## PC 18:2_20:4

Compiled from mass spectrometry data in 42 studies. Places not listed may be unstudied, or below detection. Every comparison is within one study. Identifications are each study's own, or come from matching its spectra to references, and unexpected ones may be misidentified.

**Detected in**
- blood plasma (Homo sapiens)	9 studies
- liver (Mus musculus)	6 studies
- blood serum (Homo sapiens)	3 studies
- heart (Mus musculus)	2 studies
- ear skin (Mus musculus)	2 studies
- blood plasma (Mus musculus)	2 studies
- basal ganglia (Mus musculus)	2 studies
- cerebellum (Mus musculus)	2 studies
- cerebral cortex (Mus musculus)	2 studies
- hippocampus (Mus musculus)	2 studies
- hypothalamus (Mus musculus)	2 studies
- medulla (Mus musculus)	2 studies
- midbrain (Mus musculus)	2 studies
- olfactory bulb (Mus musculus)	2 studies
- pons (Mus musculus)	2 studies
- thalamus (Mus musculus)	2 studies
- blood plasma (Rattus norvegicus)	2 studies
- skeletal muscle (Danio rerio)	1 study
- dried blood spots (Homo sapiens)	1 study
- tongue (Homo sapiens)	1 study
- umbilical cord blood plasma (Homo sapiens)	1 study
- aortic valve (Homo sapiens)	1 study
- U2OS cells (Homo sapiens)	1 study
- MCF-7 cells (Homo sapiens)	1 study
- T-47D cells (Homo sapiens)	1 study
- A549 cells (Homo sapiens)	1 study
- MIA PaCa-2 cells (Homo sapiens)	1 study
- PANC-1 cells (Homo sapiens)	1 study
- brown adipose tissue (Mus musculus)	1 study
- kidney (Mus musculus)	1 study
- skeletal muscle (Mus musculus)	1 study
- small intestine (Mus musculus)	1 study
- testis (Mus musculus)	1 study
- feces (Mus musculus)	1 study
- bone marrow-derived macrophages (Mus musculus)	1 study
- brain (Mus musculus)	1 study
- spleen (Myotis lucifugus)	1 study
- spleen (Myotis lucifugus with Pseudogymnoascus destructans)	1 study
- white adipose tissue (Myotis lucifugus)	1 study
- blood serum (Rattus norvegicus)	1 study
- gastrocnemius muscle (Rattus norvegicus)	1 study
- heart (Rattus norvegicus)	1 study
- kidney (Rattus norvegicus)	1 study
- lung (Rattus norvegicus)	1 study
- liver (Rattus norvegicus)	1 study
- brown adipose tissue (Rattus norvegicus)	1 study
- white adipose tissue (Rattus norvegicus)	1 study

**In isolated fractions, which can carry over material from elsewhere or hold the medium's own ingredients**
- endothelial cells, extracellular vesicles (Mus musculus)	1 study
- skeletal muscle, mitochondria (Mus musculus)	1 study
- blood plasma, lipoprotein fractions (Mus musculus)	1 study

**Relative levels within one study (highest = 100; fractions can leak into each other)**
- Mus musculus: hippocampus 100, olfactory bulb 91, cerebral cortex 80, basal ganglia 68, down to pons 42

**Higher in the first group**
- acetylated LDL preload vs untreated — bone marrow-derived macrophages from male C57BL/6J mice — 11x (n=4)
- TLR3 ligand (24 h) vs untreated — bone marrow-derived macrophages differentiated in culture from C57BL/6J mice — 1.8x (n=4)
- TLR3 ligand (48 h) vs untreated — bone marrow-derived macrophages differentiated in culture from C57BL/6J mice — 1.5x (n=4)
- TLR3 ligand (48 h) vs untreated, wild type — bone marrow-derived macrophages from C57BL/6J mice — 1.8x (n=3)
- TLR3 ligand vs untreated — bone marrow-derived macrophages from C57BL/6J mice, wild-type — 1.5x (n=4)
- Spade vs wild type at 10 weeks — ear skin of mice at 10 weeks of age — 2x (n=3)
- giredestrant (7 days) vs DMSO — human MCF-7 breast cancer cells — 1.7x (n=4)
- giredestrant plus palbociclib (7 days) vs DMSO — human MCF-7 breast cancer cells — 1.7x (n=4)
- giredestrant (1 nM, 7 days) vs DMSO — human T-47D breast cancer cells — 1.7x (n=4)
- giredestrant plus palbociclib (7 days) vs DMSO — human T-47D breast cancer cells — 2.6x (n=4)

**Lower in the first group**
- diabetic kidney disease vs healthy control — blood plasma of adult human donors — 1.5x (n=15)
- TLR2 ligand (48 h) vs untreated — bone marrow-derived macrophages from male C57BL/6J mice — 1.5x (n=4)
- TLR7 ligand (48 h) vs untreated — bone marrow-derived macrophages from male C57BL/6J mice — 2x (n=4)
- TLR9 ligand (48 h) vs untreated — bone marrow-derived macrophages from male C57BL/6J mice — 1.9x (n=4)
- TLR4 ligand (48 h) vs no ligand, both preloaded with acetylated LDL — bone marrow-derived macrophages from male C57BL/6J mice — 1.9x (n=4)
- TLR2 ligand (48 h) vs untreated — bone marrow-derived macrophages differentiated in culture from C57BL/6J mice — 1.7x (n=4)
- TLR7 ligand (48 h) vs untreated — bone marrow-derived macrophages differentiated in culture from C57BL/6J mice — 1.6x (n=4)
- TLR9 ligand (48 h) vs untreated — bone marrow-derived macrophages differentiated in culture from C57BL/6J mice — 1.7x (n=4)
- TLR2 ligand (48 h) vs untreated, TRIF knockout — bone marrow-derived macrophages from C57BL/6J mice — 1.7x (n=4)
- TLR4 ligand (48 h) vs untreated, TRIF knockout — bone marrow-derived macrophages from C57BL/6J mice — 1.9x (n=3)
- TLR2 ligand (48 h) vs untreated — bone marrow-derived macrophages from C57BL/6J mice — 1.5x (n=4)
- TLR9 ligand (48 h) vs untreated — bone marrow-derived macrophages from C57BL/6J mice — 1.7x (n=4)
- TLR4 ligand vs untreated, in IFNAR knockout cells — bone marrow-derived macrophages from C57BL/6J mice, IFNAR knockout — 2x (n=4)
- Fads2 knockout vs wild type — brown adipose tissue of 8-10 week old male C57BL/6J mice — 2.2x (n=3)
- Fads2 knockout vs wild type — ear skin of 8-10 week old male C57BL/6J mice — 2.5x (n=3)
- Fads2 knockout vs wild type — kidney of 8-10 week old male C57BL/6J mice — 1.7x (n=3)
- Fads2 knockout vs wild type — liver of 8-10 week old male C57BL/6J mice — 2.1x (n=3)
- chronic 10% CCl4 vs olive oil control — liver of adult male mice — 2.4x (n=6)
- acute 5% CCl4 vs olive oil control — liver of adult male mice — 2x (n=6)
- ethanol binge (5 g/kg, 9 h) vs saline, fat-1 mice on a high-fat diet — liver of female fat-1 transgenic mice fed a high-fat diet — 1.5x (n=7)

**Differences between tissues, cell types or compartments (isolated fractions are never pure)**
- cerebellum vs cerebral cortex — brain regions of 92-week-old wild-type C57BL/6N mice — 1.7x lower (n=16)